# AICAR

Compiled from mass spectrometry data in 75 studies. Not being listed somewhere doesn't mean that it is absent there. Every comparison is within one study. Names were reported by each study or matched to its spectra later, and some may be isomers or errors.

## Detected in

- liver (Mus musculus); 11 studies
- K562 cells (Homo sapiens); 5 studies
- kidney (Mus musculus); 5 studies
- heart (Mus musculus); 4 studies
- liver (Rattus norvegicus); 3 studies
- skeletal muscle (Bos taurus); 2 studies
- blood plasma (Homo sapiens); 2 studies
- cerebral cortex (Mus musculus); 2 studies
- CD8+ T cells (Mus musculus); 2 studies
- frontal cortex (Mus musculus); 2 studies
- right ventricle (Rattus norvegicus); 2 studies
- cultured cells (Saccharomyces cerevisiae); 2 studies
- cultured cells (Bacillus subtilis); 1 study
- L1 larva (Caenorhabditis elegans); 1 study
- liver (Danio rerio); 1 study
- cultured cells (Escherichia coli); 1 study
- prostate (Homo sapiens); 1 study
- cerebrospinal fluid (Homo sapiens); 1 study
- 786-O cells (Homo sapiens); 1 study
- 786-M1A cells (Homo sapiens); 1 study
- 786-M2A cells (Homo sapiens); 1 study
- U2OS cells (Homo sapiens); 1 study
- neutrophils (Homo sapiens); 1 study
- UOK262 cells (Homo sapiens); 1 study
- prostate tumor xenograft (Homo sapiens with Mus musculus); 1 study
- HEK293 cells (Homo sapiens); 1 study
- MIA PaCa-2 cells (Homo sapiens); 1 study
- IMR-90 cells (Homo sapiens); 1 study
- H1299 cells (Homo sapiens); 1 study
- NALM-6 cells (Homo sapiens); 1 study
- REH cells (Homo sapiens); 1 study
- SEM cells from CNS (Homo sapiens); 1 study
- quadriceps muscle (Mus musculus); 1 study
- feces (Mus musculus with Citrobacter portucalensis); 1 study
- urine (Mus musculus); 1 study
- urine (Mus musculus with Bacteroides thetaiotaomicron with Collinsella aerofaciens with Eubacterium rectale with Parabacteroides distasonis with Edwardsiella tarda); 1 study
- urine (Mus musculus with Bacteroides thetaiotaomicron with Collinsella aerofaciens with Eubacterium rectale with Parabacteroides distasonis with Edwardsiella tarda with Clostridium sporogenes); 1 study
- urine (Mus musculus with Bacteroides thetaiotaomicron); 1 study
- urine (Mus musculus with Clostridium sporogenes); 1 study
- urine (Mus musculus with Anaerostipes sp.); 1 study
- urine (Mus musculus with Citrobacter portucalensis); 1 study
- hematopoietic stem and progenitor cells (Mus musculus); 1 study
- intestinal epithelial cells (Mus musculus); 1 study
- kidney epithelial cells (Mus musculus); 1 study
- lung (Mus musculus); 1 study
- tumor-associated myeloid cells (Mus musculus); 1 study
- choroid plexus (Mus musculus); 1 study
- fetal liver (Mus musculus); 1 study
- MEL cells (Mus musculus); 1 study
- small intestine (Mus musculus); 1 study
- brain (Mus musculus); 1 study
- extensor digitorum longus muscle (Mus musculus); 1 study
- soleus muscle (Mus musculus); 1 study
- blood serum (Mus musculus); 1 study
- small cell lung cancer cells (Mus musculus); 1 study
- T cells (Mus musculus); 1 study
- infected red blood cells (Plasmodium falciparum with Homo sapiens); 1 study
- fruit (Prunus armeniaca); 1 study
- hippocampus (Rattus norvegicus); 1 study
- gastrocnemius muscle (Rattus norvegicus); 1 study
- heart (Rattus norvegicus); 1 study
- white adipose tissue (Rattus norvegicus); 1 study
- lung (Rattus norvegicus); 1 study
- adult female worms (Schistosoma mansoni); 1 study
- blood plasma (Tamiasciurus hudsonicus); 1 study

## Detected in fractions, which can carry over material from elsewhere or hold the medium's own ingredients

- heart interstitial fluid, interstitial fluid (Mus musculus); 1 study
- kidney interstitial fluid, interstitial fluid (Mus musculus); 1 study
- liver interstitial fluid, interstitial fluid (Mus musculus); 1 study
- lung interstitial fluid, interstitial fluid (Mus musculus); 1 study

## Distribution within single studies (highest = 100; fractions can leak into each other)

- Mus musculus: liver 100, lung 71, kidney 62, heart 19
- Mus musculus: liver interstitial fluid interstitial fluid 100, lung interstitial fluid interstitial fluid 31, heart interstitial fluid interstitial fluid 30, kidney interstitial fluid interstitial fluid 9

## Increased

- 786-M1A ccRCC cells vs HK2 renal epithelial cells — human 786-M1A clear cell renal carcinoma metastatic cells cultured in Plasmax with 2.5% FBS vs human HK2 renal proximal tubule epithelial cells cultured in Plasmax with 2.5% FBS — 16× (n=12)
- 786-M2A ccRCC cells vs HK2 renal epithelial cells — human 786-M2A clear cell renal carcinoma metastatic cells cultured in Plasmax with 2.5% FBS vs human HK2 renal proximal tubule epithelial cells cultured in Plasmax with 2.5% FBS — 8.5× (n=12)
- 786-O ccRCC cells vs HK2 renal epithelial cells — human 786-O clear cell renal carcinoma cells cultured in Plasmax with 2.5% FBS vs human HK2 renal proximal tubule epithelial cells cultured in Plasmax with 2.5% FBS — 12× (n=12)
- IL-4 (20 ng/ml, 16 h) vs untreated, in wild-type — bone marrow-derived macrophages from C57BL/6J mice — quantified only in WT IL-4 (n=4)
- serine-free vs serine-replete medium, in wild-type cells — activated CD8+ T cells from mouse spleen and lymph nodes, cultured in vitro — 6.4× (n=3)
- GOT1 knockout vs wild type, in serine-replete medium — activated CD8+ T cells from mouse spleen and lymph nodes, cultured in vitro — 2× (n=3)
- serine-free vs serine-replete medium, in GOT1 knockout cells — activated CD8+ T cells from mouse spleen and lymph nodes, cultured in vitro — 24× (n=3)
- GOT1 knockout vs wild type, in serine-free medium — activated CD8+ T cells from mouse spleen and lymph nodes, cultured in vitro — 7.6× (n=3)
- 0.15 mM MnCl2 vs untreated — Bacillus subtilis yqgC mutant cells grown in LB — 1.5× (n=3)
- 2-deoxyglucose vs saline — frontal cortex of mice — 1.9× (n=5)
- 100 nM folic acid vs 2,000 nM folic acid (6 days) — human K562 cells cultured in RPMI — 5.2× (n=4)
- 100 nM folic acid vs 2000 nM folic acid — human K562 cells — 7.6× (n=3)
- SHIN1 (1.25 uM, 48 h) vs vehicle, both in 2000 nM folic acid — human K562 cells — 6.5× (n=3)
- 100 nM vs 2000 nM folic acid for 48 h — human K562 cells — 9.4× (n=3)
- 50 nM vs 2000 nM folic acid for 48 h — human K562 cells — 15× (n=3)
- 20 nM vs 2000 nM folic acid for 48 h — human K562 cells — 17× (n=3)
- 0 nM vs 2000 nM folic acid for 48 h — human K562 cells — 20× (n=3)
- 100 nM folic acid for 1 day vs 2,000 nM folic acid — human K562 cells — 3× (n=4)
- 100 nM folic acid for 4 days vs 2,000 nM folic acid — human K562 cells — 5.1× (n=4)
- 100 nM folic acid for 8 days vs 2,000 nM folic acid — human K562 cells — 2.4× (n=3)
- 100 nM vs 2000 nM folic acid for 6 days, both with vehicle — human K562 cells — 8.2× (n=4)
- starvation (4 h) vs feeding (4 h), both empty vector RNAi — L1 larvae of Caenorhabditis elegans — 18× (n=3)
- GalNAc-siChREBP vs GalNAc-siCtrl — liver of male obese-prone CD Sprague Dawley rats fed a high-fat/high-sucrose diet — 3.6× (n=4)
- 100 nM folic acid vs 2000 nM folic acid, both with vehicle — mouse erythroleukemia (MEL) cells — 1.6× (n=3)
- AICAR (500 nM) vs vehicle, both in 2000 nM folic acid — mouse erythroleukemia (MEL) cells — 30× (n=3)
- SHIN1 (1.25 uM) vs vehicle, both in 2000 nM folic acid — mouse erythroleukemia (MEL) cells — 2.1× (n=3)
- 100 nM folic acid for 1 day vs 2,000 nM folic acid — mouse erythroleukemia (MEL) cells in culture — 2.2× (n=4)
- 100 nM folic acid for 2 days vs 2,000 nM folic acid — mouse erythroleukemia (MEL) cells in culture — 5.1× (n=4)
- 100 nM folic acid for 4 days vs 2,000 nM folic acid — mouse erythroleukemia (MEL) cells in culture — 2.1× (n=4)
- 100 nM folic acid for 6 days vs 2,000 nM folic acid — mouse erythroleukemia (MEL) cells in culture — 1.5× (n=3)
- dTAG-13 (24 h) vs DMSO (24 h) — human MOLM-13 leukemia cells expressing FKBP12(F36V)-tagged SETD1A — 1.7× (n=3)
- BCS vs vehicle — human MOLT16 leukemia cells — 20× (n=3)
- BCS vs vehicle — human NALM6 leukemia cells — 13× (n=3)
- BCS copper chelation (6-8 days) vs vehicle — human NALM6 B-cell acute lymphoblastic leukemia cells — 5.2× (n=3)
- methotrexate (24 h) vs vehicle — human NALM6 B-cell acute lymphoblastic leukemia cells — 5.4× (n=3)
- monocrotaline with vehicle vs control — right ventricular free wall of adult male rats — 2.8× (n=10)
- BCS copper chelation (6-8 days) vs vehicle — human SEM B-cell acute lymphoblastic leukemia cells — 4.4× (n=3)
- methotrexate (24 h) vs vehicle — human SEM B-cell acute lymphoblastic leukemia cells — 11× (n=3)
- methotrexate (24 h) vs none, both with BCS — human SEM B-cell acute lymphoblastic leukemia cells — 5× (n=3)
- ASCL1-high neuroendocrine floaters vs ASCL1-low non-neuroendocrine stickers — small cell lung cancer cells derived from Rb1/Trp53 floxed (RP) mouse tumours — 15× (n=10)
- E8I-Cre ATF4 transgene expression vs no-Cre control — CD3/CD28-activated OT-1 T cells from mouse splenocytes — 1.9× (n=4)
- radiation plus nanoparticle therapy vs radiation alone — Gr1-positive tumor-associated myeloid cells isolated by magnetic beads from brain tumors of glioma-bearing mice — 11× (n=3)

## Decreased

- G6pd knockout vs G6pd control — activated splenic naive CD8+ T cells from male C57BL/6J mice, cultured with anti-CD3, anti-CD28 and IL-2 for 24 h — 23× (n=3)
- ccpA mutant vs wild type, 3 h — Staphylococcus aureus UAMS-1 cells grown in TSB with 14 mM glucose — 3.5× (n=3)
- codY mutant vs wild type, 6 h — Staphylococcus aureus UAMS-1 cells grown in TSB with 14 mM glucose — 3.1× (n=3)
- 2 h methionine removal vs 0 h (methionine-supplemented) — met6 knockout Saccharomyces cerevisiae CEN.PK cells — 2.8× (n=3)
- 4 h methionine removal vs 0 h (methionine-supplemented) — met6 knockout Saccharomyces cerevisiae CEN.PK cells — 6.4× (n=3)
- 15 h methionine removal vs 0 h (methionine-supplemented) — met6 knockout Saccharomyces cerevisiae CEN.PK cells — 8.5× (n=3)
- 0.15 mM MnCl2 vs untreated — Bacillus subtilis yqgC sodA double mutant cells grown in LB — 4.2× (n=3)
- yqgC sodA mutant vs wild type, both with 0.15 mM MnCl2 — Bacillus subtilis yqgC sodA double mutant cells grown in LB vs Bacillus subtilis CU1065 cells grown in LB — 2.3× (n=3)
- 0.15 mM MnCl2 for 60 min vs untreated, mneP mneS deletion — Bacillus subtilis CU1065 cells grown in LB — 2.6× (n=3)
- 0.15 mM MnCl2 for 60 min vs untreated, yqgC sodA deletion — Bacillus subtilis CU1065 cells grown in LB — 4× (n=3)
- Anaerostipes sp. mono-colonization vs germ-free — feces of adult male Swiss Webster mice — 5.2× (n=8)
- 20 mM N-methyl-arginine vs PBS vehicle, in sgTomato control cells — human HEK293 cells grown in DMEM with 10% dialyzed FBS — 1.5× (n=3)
- GF109203X (5 µM, 6 days) vs vehicle, both in 2000 nM folic acid — human K562 cells — 1.8× (n=4)
- GF109203X (5 µM, 6 days) vs vehicle, both in 100 nM folic acid — human K562 cells — 2.7× (n=4)
- GF109203X vs vehicle, both at 100 nM folic acid — mouse erythroleukemia (MEL) cells — 11× (n=4)
- once-weekly prednisone vs vehicle — quadriceps muscle of 6-month-old male DBA/2J-mdx mice — 4.4× (n=3)
- SC144 vs vehicle, both in monocrotaline rats — right ventricular free wall of adult male rats — 2.4× (n=10)
- 6-mercaptopurine (24 h) vs none, both with BCS — human SEM B-cell acute lymphoblastic leukemia cells — 2× (n=3)

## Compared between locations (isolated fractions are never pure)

- kidney vs heart — Mus musculus — 2.2× higher (n=8)
- kidney vs heart interstitial fluid — Mus musculus interstitial fluid — 4.1× lower (n=8)
- liver vs heart — Mus musculus — 4.1× higher (n=8)
- liver vs heart interstitial fluid — Mus musculus interstitial fluid — 2.3× higher (n=8)
- lung vs heart — Mus musculus — 4× higher (n=7)
- CNS vs spleen, on copper replete diet — Homo sapiens — 30× higher (n=6)